== Tp53 Cellular tumor antigen p53 in Mus musculus [P02340] ==

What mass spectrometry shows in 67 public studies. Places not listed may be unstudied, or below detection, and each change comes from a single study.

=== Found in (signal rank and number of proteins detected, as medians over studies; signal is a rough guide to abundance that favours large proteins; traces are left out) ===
  fibroblasts  #200 of 4800 (1 study)
  MEF cells  #300 of 5100 (1 study)
  MutuDC cells  #480 of 6400 (1 study)
  CLU177 cells  #440 of 4100 (1 study)
  embryonic fibroblasts  #660 of 6500 (12 studies, middle half 360 to 2300)
  mIMCD3 cells  #640 of 5400 (1 study)
  Pfa1 cells  #730 of 4100 (1 study)
  pancreatic cancer organoids  #990 of 5100 (1 study)
  neural stem cells  #1000 of 4000 (1 study)
  Pfa1 embryonic fibroblasts  #710 of 1900 (1 study)
  GT1-7 cells  #1100 of 3700 (1 study)
  LM3 cells  #1500 of 5800 (1 study)
  immortalized bone marrow-derived macrophages  #2300 of 6300 (1 study)
  CGR8 cells  #2300 of 6000 (1 study)
  ML-1 cells  #2500 of 7000 (1 study)
  E0771 cells  #2500 of 6000 (1 study)
  MIN6 cells  #2500 of 5600 (2 studies, 2000 to 3100)
  Neuro-2a cells  #3000 of 7200 (2 studies, 2400 to 3500)
  immortalized macrophages  #2500 of 4900 (1 study)
  embryonic stem cells  #3300 of 5900 (12 studies, middle half 2700 to 3500)
  spinal cord stem cell cultures  #3900 of 7700 (1 study)
  activated CD4+ T cells  #3100 of 4800 (1 study)
  retinal progenitor cells  #3100 of 4700 (1 study)
  podocytes  #3900 of 7400 (1 study)
  gastruloids  #3600 of 5500 (1 study)
  hepatoma cells  #4600 of 8600 (1 study)
  Hepa 1-6 cells  #4900 of 7800 (1 study)

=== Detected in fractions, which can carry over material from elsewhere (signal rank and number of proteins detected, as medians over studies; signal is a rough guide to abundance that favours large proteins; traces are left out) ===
  embryonic stem cells, mitotic chromosomes  #560 of 3100 (1 study)
  hepatic stellate cells, membranes  #720 of 3900 (1 study)
  hepatic stellate cells, cytosol  #880 of 3100 (1 study)
  GT1-7 cells, light organelle pellet  #970 of 3500 (1 study)
  bone marrow, cytoplasm  #2200 of 8000 (1 study)

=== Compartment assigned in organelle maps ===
  nuclear chromatin  E14TG2a cells
  chromatin  E14TG2a cells

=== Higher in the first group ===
  TLR9 ligand added vs none, in wild-type B cells stimulated with anti-IgM and anti-CD40, in splenic CD23+ B cells from mice, purified and stimulated in vitro: 1.3-fold (n=4)
  CD3/CD28 activation for 24 h vs non-stimulated, empty vector, in primary CD4+ T cells from mice transduced with an empty vector: 2.7-fold (n=4)
  CD3/CD28 activation for 48 h vs non-stimulated, empty vector, in primary CD4+ T cells from mice transduced with an empty vector: 3.6-fold (n=4)
  CD3/CD28 stimulation for 48 h vs not stimulated, Foxk1 knockout, in CD8+ T cells from wild-type mice: quantified only in KO 48 h (n=4)
  CYLD-deficient vs wild-type, day 3 of reprogramming, in mouse embryonic fibroblasts and early iPSC colonies during reprogramming with Yamanaka factors: 1.8-fold (n=3)
  CYLD-deficient vs wild-type, day 4 of reprogramming, in mouse embryonic fibroblasts and early iPSC colonies during reprogramming with Yamanaka factors: 3.6-fold (n=3)
  day 3 vs day 0 of reprogramming, CYLD-deficient, in mouse embryonic fibroblasts and early iPSC colonies during reprogramming with Yamanaka factors: 1.7-fold (n=3)
  2i + LIF medium vs serum + LIF medium, in chromatin purified by SPACE from 46C mouse embryonic stem cells: 2.4-fold (n=2)
  2i + LIF medium vs serum + LIF medium, in 46C mouse embryonic stem cells: 2.4-fold (n=2)
  6-AN/Cys@ZIF-8 (24 h) vs untreated, in mouse Hepa1-6 hepatoma cells: 2.4-fold (n=4)
  LPS (6 h) vs untreated, in MARCKS knockout cells, in immortalized mouse macrophages with CRISPR MARCKS knockout: 1.6-fold (n=3)
  Ndufs4 knockout vs non-targeting control, in allograft tumors of mouse melanoma cells grown in C57BL/6 mice: 1.4-fold (n=4)
  cerulein-induced acute pancreatitis vs sham, in pancreas of mice: quantified only in AP (n=6)
  Psmb7 knockout vs ROSA control knockout, untreated, in RAW264.7-Dox-Cas9 mouse macrophage cells with Cas9 induced by doxycycline: 4.7-fold (n=3)
  Psmb7 knockout vs ROSA control knockout, both stimulated with LPS, in RAW264.7-Dox-Cas9 mouse macrophage cells with Cas9 induced by doxycycline: 7.9-fold (n=3)
  hypoxia vs normoxia, wild type, in murine T cells: 4.6-fold (n=4)

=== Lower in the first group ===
  late G1 (high phospho-Rb) vs G0/early G1 (low phospho-Rb), in activated OT-1 CD8 T cells expanded in culture from mouse lymph nodes, fixed and sorted by cell cycle phase: 2-fold (n=3)

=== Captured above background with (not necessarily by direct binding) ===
  wild-type bait pull-down vs control pull-down, in affinity pull-downs from cultured mouse cells: quantified only in wild-type bait (n=3)
  p53 pull-down (basal p53) vs mock pull-down after p53 degradation, in V5-tag immunoprecipitations of degron-tagged p53 from mouse TC-1 embryonic stem cells: 80-fold (n=3)
  p53 pull-down (doxorubicin-activated p53) vs mock pull-down after p53 degradation, in V5-tag immunoprecipitations of degron-tagged p53 from mouse TC-1 embryonic stem cells: 200-fold (n=3)
  p53 activated (doxorubicin 4 h) pull-down vs p53 degraded (dTAG13) mock pull-down, in anti-V5 pull-downs from mouse TC-1 embryonic stem cells with V5-FKBP12(F36V)-tagged endogenous p53: quantified only in p53 activated (n=3)
  EGFP-Fis1 pull-down vs EGFP-OMP25 pull-down, in anti-GFP pull-downs from mouse fibroblasts expressing EGFP-tagged bait: 4-fold (n=3)

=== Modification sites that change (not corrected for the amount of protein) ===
  S312 phosphorylation (P02340): p38a deletion (4-hydroxytamoxifen) vs ethanol vehicle, in mouse mammary tumour cells with a conditional p38a (Mapk14) allele, SILAC-labelled cultures, phosphopeptide-enriched: 1.8-fold higher (n=7)
  S389 phosphorylation (P02340): JAK2 V617F vs wild-type JAK2, both untreated, in mouse Ba/F3 pro-B cells expressing JAK2: 1.9-fold lower (n=4)
  S389 phosphorylation (P02340): ruxolitinib and EPO vs EPO alone, wild-type JAK2, in mouse Ba/F3 pro-B cells expressing JAK2: 1.9-fold lower (n=4)
  Y324 phosphotyrosine (P02340): Fgfr2 lacking exon 18 vs full-length Fgfr2, in mouse NMuMG mammary epithelial cells stably expressing the indicated construct: 2-fold lower (n=3)